**yfiA Ribosome-associated factor Y, Escherichia coli [P0AD50]**

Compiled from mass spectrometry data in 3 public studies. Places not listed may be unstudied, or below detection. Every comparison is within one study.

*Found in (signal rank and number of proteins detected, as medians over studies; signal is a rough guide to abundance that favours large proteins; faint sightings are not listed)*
- SNU-C5 cells (Homo sapiens with Escherichia coli) [rank 6300 of 9100 (1 study)]

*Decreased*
- aerobic vs anaerobic growth, wild type — uropathogenic Escherichia coli CFT073 cells grown in MOPS glucose minimal medium — 3.9× (n=3)
- fur deletion vs wild type, aerobic growth — Escherichia coli K-12 MG1655 cells grown in MOPS glucose minimal medium — 1.7× (n=3)
- aerobic vs anaerobic growth, wild type — Escherichia coli K-12 MG1655 cells grown in MOPS glucose minimal medium — 1.9× (n=3)
- RNase digestion vs no RNase — OOPS interphase (protein-RNA adducts) from UV-cross-linked Escherichia coli cells — 2.3× (n=4)